**DNA-directed RNA polymerase I subunit RPA2 (acr-2), Neurospora crassa [O74633]**

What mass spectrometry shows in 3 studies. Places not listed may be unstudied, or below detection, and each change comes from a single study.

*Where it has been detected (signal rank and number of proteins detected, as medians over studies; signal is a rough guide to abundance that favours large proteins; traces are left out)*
mycelium: #790 of 3600 (1 study)
conidia: #880 of 3600 (1 study)
cultured cells: #890 of 3200 (2 studies, 510 to 1300)